PRDX3 – Peroxiredoxin in Canis lupus

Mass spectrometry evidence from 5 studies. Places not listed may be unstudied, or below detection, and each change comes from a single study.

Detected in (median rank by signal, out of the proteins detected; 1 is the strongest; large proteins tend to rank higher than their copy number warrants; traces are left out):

- endothelial colony-forming cells: #300 of 7200 (1 study)
- mammary gland stroma: #110 of 160 (1 study)
- mammary tumor: #490 of 2000 (1 study)
- MDCK cells (Canis lupus familiaris with Influenza A virus): #400 of 1300 (1 study)
- SI-6 cells (Canis lupus familiaris with Influenza A virus): #420 of 1300 (1 study)

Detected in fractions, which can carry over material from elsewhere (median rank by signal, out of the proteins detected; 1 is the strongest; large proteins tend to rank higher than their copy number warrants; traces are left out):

- cecum, mucus: #220 of 2700 (1 study)
- distal colon, mucus: #290 of 3600 (1 study)
- proximal colon, mucus: #330 of 3200 (1 study)
- ileum, mucus: #390 of 3100 (1 study)
- duodenum, mucus: #420 of 3300 (1 study)
- jejunum, mucus: #450 of 3500 (1 study)